# Mus musculus Armcx6 Protein ARMCX6

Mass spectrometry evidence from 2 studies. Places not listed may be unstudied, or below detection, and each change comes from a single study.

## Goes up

- brain of C57BL/6J mice | 4 weeks vs 1 week of age | 2.7-fold (n=9)
- mouse EPP2 pancreatic cancer cells with doxycycline-induced Cas9 | Elp3 knockout vs control, both with 50 nM rapamycin | 24-fold (n=5)
- kidney of C57BL/6J mice | 4 weeks vs 1 week of age | 2.6-fold (n=10)
- liver of C57BL/6J mice | 4 weeks vs 1 week of age | 1.6-fold (n=10)